## Bordetella pertussis Nucleoid-associated protein BP1550 (BP1550)

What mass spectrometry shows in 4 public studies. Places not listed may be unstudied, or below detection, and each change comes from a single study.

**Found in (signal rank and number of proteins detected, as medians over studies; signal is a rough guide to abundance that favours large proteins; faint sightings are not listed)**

• cultured cells [rank 650 of 1500 (4 studies, 520 to 1500)]

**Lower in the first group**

• Bordetella pertussis Tohama I cultured in Steiner-Scholte medium | hfq deletion vs wild type, both in iron-replete medium | 1.9x (n=4)
• Bordetella pertussis Tohama I cultured in Steiner-Scholte medium | hfq deletion vs wild type, both in iron-depleted medium | quantified only in WT iron-depleted (n=4)
• Bordetella pertussis Tohama I cultured in Steiner-Scholte medium | iron-depleted vs iron-replete medium, hfq mutant | quantified only in hfq mutant iron-replete (n=4)